Mus musculus Methylthioribose-1-phosphate isomerase (Mri1) (entries 1 to 170 of 341)

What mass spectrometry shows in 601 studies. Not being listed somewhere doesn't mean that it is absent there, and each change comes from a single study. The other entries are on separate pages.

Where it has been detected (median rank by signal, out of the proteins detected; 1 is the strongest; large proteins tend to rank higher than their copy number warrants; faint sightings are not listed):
• kidney cortex; #120 of 1800 (1 study)
• activated CD4+ T cells; #220 of 4600 (2 studies, 180 to 270)
• spleen T cells; #400 of 3300 (1 study)
• orthotopic ovarian tumor; #220 of 930 (1 study)
• nucleus pulposus; #470 of 4300 (1 study)
• immortalized bone marrow-derived macrophages; #560 of 5100 (3 studies, 420 to 870)
• adipose tissue; #630 of 6500 (1 study)
• bone marrow inflammatory monocytes; #680 of 6700 (1 study)
• naive CD4+ T cells; #530 of 3500 (4 studies, 300 to 750)
• naive CD8+ T cells; #640 of 4700 (2 studies, 200 to 1100)
• AML cells; #710 of 5600 (1 study)
• BV-2 cells; #740 of 6000 (5 studies, 430 to 1100)
• marginal zone B cells; #740 of 4900 (1 study)
• splenic marginal zone B cells; #740 of 4900 (1 study)
• blood progenitor cells; #1000 of 8300 (1 study)
• pancreatic epithelial cells; #830 of 5400 (1 study)
• T cells; #820 of 5100 (4 studies, 630 to 1000)
• cytotoxic T cells; #950 of 6600 (5 studies, 680 to 1200)
• IMG microglial cells; #1000 of 7700 (2 studies, 780 to 1300)
• Ba/F3 cells; #830 of 4900 (3 studies, 770 to 1200)
• CD4+ T cells; #930 of 6100 (9 studies, middle half 730 to 1200)
• leukemia stem cells; #930 of 6100 (2 studies, 860 to 1000)
• thymus; #1100 of 7800 (3 studies, 570 to 1700)
• proximal colon; #950 of 5900 (1 study)
• mast cells; #1000 of 6600 (1 study)
• immortalized macrophages; #730 of 3400 (2 studies, 490 to 970)
• B16-F10 cells; #1100 of 7400 (1 study)
• CD8+ T cells; #1000 of 6500 (15 studies, middle half 760 to 1200)
• tenocytes; #1000 of 6200 (1 study)
• induced regulatory T cells; #800 of 3800 (1 study)
• Th17 cells; #890 of 4600 (2 studies, 840 to 930)
• skeletal muscle fibers; #560 of 1800 (1 study)
• distal colon; #1000 of 6000 (1 study)
• BMA3.1A7 cells; #980 of 5500 (1 study)
• pancreatic cancer cells; #1100 of 7100 (1 study)
• RAW264.7 cells; #960 of 5300 (3 studies, 950 to 1200)
• natural killer cells; #900 of 4600 (2 studies, 730 to 1100)
• spleen B cells; #1100 of 5900 (2 studies, 1000 to 1100)
• RIL-175 cells; #610 of 1900 (1 study)
• Hoxb8-FL cells; #720 of 2600 (1 study)
• ovary; #1200 of 6900 (2 studies, 1200 to 1300)
• Paneth cells (Mus musculus with Salmonella enterica); #980 of 4600 (1 study)
• splenic CD4+ T cells; #600 of 1700 (1 study)
• RAW264.7 cells (Mus musculus with Streptococcus suis); #780 of 2800 (1 study)
• Hoxb8 progenitor cells; #1000 of 4800 (1 study)
• activated splenocytes; #1000 of 5000 (1 study)
• Paneth cells; #1000 of 4600 (1 study)
• hematopoietic stem cells; #590 of 1500 (3 studies, 460 to 1600)
• lymph node T cells; #1300 of 7000 (1 study)
• activated B cells; #1400 of 7800 (2 studies, 1300 to 1400)
• ileum; #1200 of 6100 (1 study)
• N9 microglia; #1200 of 6300 (1 study)
• MutuDC cells; #1200 of 6400 (1 study)
• activated T cells; #750 of 2300 (1 study)
• J774A.1 cells; #1200 of 5900 (1 study)
• lung adenocarcinoma cells; #1200 of 5500 (1 study)
• retinal progenitor cells; #1100 of 4700 (1 study)
• colon (Mus musculus with Citrobacter rodentium); #1100 of 4700 (1 study)
• B cells; #1300 of 6000 (3 studies, 900 to 1700)
• lineage-negative bone marrow cells; #1000 of 4000 (1 study)
• spleen; #1300 of 6300 (12 studies, middle half 860 to 1600)
• Hepa 1-6 cells; #1300 of 6100 (2 studies, 1000 to 1500)
• skin fibroblasts; #1200 of 5400 (1 study)
• intestinal organoids; #1100 of 4600 (3 studies, 1100 to 2000)
• pancreas; #1400 of 7000 (3 studies, 1100 to 1900)
• T-cell blasts; #1100 of 4100 (1 study)
• cancer-associated fibroblasts; #1300 of 5500 (1 study)
• hematopoietic progenitor cells; #1400 of 6600 (1 study)
• triceps brachii muscle; #770 of 2000 (1 study)
• alveolar macrophages; #1100 of 4000 (1 study)
• γδT17 cells; #1400 of 6100 (1 study)
• preCFU-E bone marrow progenitors; #1200 of 4400 (1 study)
• ML-1 cells; #1500 of 7000 (1 study)
• AML12 cells; #1100 of 4100 (3 studies, 860 to 1700)
• subcutaneous adipose tissue; #1400 of 6200 (2 studies, 1100 to 1700)
• LLC cells; #1300 of 5500 (1 study)
• fibroblasts; #1400 of 6400 (2 studies, 1100 to 1700)
• spinal cord macrophages; #1700 of 8400 (1 study)
• soleus muscle; #1200 of 4500 (6 studies, 910 to 1700)
• liver; #1300 of 4800 (83 studies, middle half 1100 to 1600)
• CLU177 cells; #1200 of 4100 (1 study)
• podocytes; #1600 of 7400 (1 study)
• lung fibroblasts; #1600 of 7100 (1 study)
• cardiac endothelial cells; #890 of 2100 (1 study)
• iKras PDAC cells; #1400 of 5100 (1 study)
• preMegE bone marrow progenitors; #1300 of 4200 (1 study)
• colon; #1400 of 4800 (7 studies, 63 to 2800)
• MPC3 cells; #1000 of 2500 (1 study)
• sciatic nerve; #1500 of 5500 (6 studies, 960 to 2500)
• LSK hematopoietic stem and progenitor cells; #790 of 1500 (1 study)
• sperm; #1400 of 4600 (2 studies, 1100 to 1600)
• visceral adipose tissue; #1600 of 6300 (2 studies, 1500 to 1700)
• neural progenitor cells; #1400 of 4600 (2 studies, 1100 to 1700)
• cortical thymic epithelial cells; #1100 of 2900 (1 study)
• jejunum; #1700 of 6700 (2 studies, 1500 to 1800)
• gonadal white adipocytes; #1800 of 7600 (1 study)
• peripheral nerve; #1100 of 2900 (1 study)
• cecum; #1300 of 4200 (1 study)
• KPK cells; #1200 of 3700 (1 study)
• bone marrow pro/pre-B cells; #1300 of 4200 (1 study)
• kidney; #1500 of 5500 (22 studies, middle half 1200 to 1700)
• mIMCD-3 cells; #1500 of 5100 (2 studies, 1400 to 1600)
• glomeruli; #2000 of 9700 (1 study)
• hepatocytes; #1800 of 7600 (3 studies, 1100 to 2900)
• femur; #1600 of 6200 (1 study)
• osteoclasts; #1200 of 3400 (1 study)
• small cell lung cancer cells; #1600 of 5700 (1 study)
• CGR8 cells; #1600 of 6000 (1 study)
• forearm bone; #1700 of 6400 (1 study)
• neuroblastoma tumor; #1900 of 8200 (2 studies)
• cardiac outflow tract; #1700 of 6200 (1 study)
• paw skin; #1800 of 6900 (2 studies, 1700 to 1800)
• embryonic cerebral cortex; #1600 of 6200 (2 studies, 1500 to 1800)
• pelvis; #1600 of 6100 (1 study)
• glomerulus; #1500 of 5100 (4 studies, 1100 to 4000)
• prostate; #1200 of 3100 (2 studies, 1000 to 1300)
• left ventricle; #1500 of 4800 (5 studies, 1300 to 1600)
• peritoneal exudate cells; #1500 of 4700 (1 study)
• cortical astrocytes; #1700 of 6500 (1 study)
• right ventricle; #1500 of 4900 (3 studies, 1300 to 1700)
• epididymal white adipose tissue; #1500 of 4800 (5 studies, 750 to 2400)
• cortex; #1800 of 6700 (1 study)
• blastocyst; #1500 of 4400 (3 studies, 1400 to 2400)
• dorsal root ganglion; #2100 of 8800 (2 studies, 1800 to 2300)
• Th2 cells; #1900 of 7200 (2 studies, 870 to 2800)
• alveolar type 2 cells; #1400 of 3700 (1 study)
• reprogrammed hepatocytes; #1400 of 3800 (1 study)
• granulosa cells; #1300 of 3200 (1 study)
• B16 cells; #1700 of 5600 (1 study)
• subcutaneous white adipose tissue; #1800 of 6100 (3 studies, 1600 to 2300)
• bone marrow-derived dendritic cells; #1300 of 3200 (1 study)
• heart left ventricle; #1500 of 4200 (5 studies, 970 to 2100)
• kidney tubules; #1800 of 6100 (2 studies, 1600 to 1900)
• aorta; #1500 of 4200 (2 studies, 810 to 2100)
• hepatocellular carcinoma tumor; #760 of 1100 (1 study)
• primary hepatocytes; #1600 of 4900 (2 studies, 1400 to 1800)
• MH22a cells; #1800 of 6300 (1 study)
• muscle; #1400 of 3500 (2 studies, 1100 to 1600)
• muscle stem cells; #1800 of 5900 (2 studies, 1600 to 1900)
• forepaw; #1400 of 3500 (1 study)
• bone marrow; #1500 of 4400 (4 studies, 1400 to 1800)
• calvaria; #1600 of 4600 (1 study)
• preosteoclasts; #1700 of 5600 (1 study)
• quadriceps muscle; #1300 of 3100 (3 studies, 650 to 1500)
• muscle-tendon junction; #1400 of 3400 (1 study)
• Pfa1 cells; #1500 of 4100 (1 study)
• gastrocnemius muscle; #1400 of 3400 (5 studies, 1100 to 1500)
• bone marrow-derived macrophages; #1900 of 6200 (8 studies, middle half 1600 to 2100)
• peritoneal macrophages; #2000 of 6800 (1 study)
• peritoneal mast cells; #1600 of 4700 (1 study)
• MIN6 cells; #2200 of 8300 (1 study)
• embryonic fibroblasts; #1800 of 5500 (23 studies, middle half 1400 to 2400)
• bone marrow monocytes; #1500 of 4100 (1 study)
• right atrium; #1800 of 5500 (2 studies, 1400 to 2200)
• gastric epithelial cells; #1600 of 4400 (1 study)
• diaphragm; #1900 of 6100 (1 study)
• lung neutrophils; #1600 of 4200 (1 study)
• anterior presomitic mesoderm; #2100 of 7500 (1 study)
• pluripotent stem cells; #2100 of 7000 (1 study)
• intestine; #2200 of 7600 (3 studies, 2000 to 3100)
• kidney abscess (Mus musculus with Staphylococcus aureus); #1100 of 2100 (1 study)
• posterior presomitic mesoderm; #2200 of 7400 (1 study)
• lens fiber cells; #1200 of 2300 (1 study)
• stomach; #2200 of 7700 (3 studies, 2000 to 2500)
• pancreatic islets; #2100 of 7200 (4 studies, 1900 to 2500)
• spinal cord; #1900 of 5400 (2 studies, 1700 to 2000)
• Hoxb8-derived macrophages; #1800 of 5100 (2 studies, 1700 to 1900)
• left atrium; #1900 of 5300 (2 studies, 1600 to 2100)
• somites; #2200 of 7500 (1 study)
• embryo head; #2200 of 7400 (1 study)